ICA1 – Islet cell autoantigen 1, Sus scrofa [A0A5G2QEP3]

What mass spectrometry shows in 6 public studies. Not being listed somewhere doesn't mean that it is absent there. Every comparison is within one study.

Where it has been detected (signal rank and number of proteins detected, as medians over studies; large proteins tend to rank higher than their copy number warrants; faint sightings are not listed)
• fermented sausage (Sus scrofa with Lactococcus lactis): rank 1100 of 1900 (1 study)
• endometrium: rank 2600 of 5100 (1 study)
• caudate nucleus: rank 2900 of 5100 (1 study)
• pancreas: rank 3500 of 6500 (2 studies, 2800 to 4300)
• pituitary gland: rank 3500 of 6400 (1 study)
• cerebral cortex: rank 3000 of 4600 (1 study)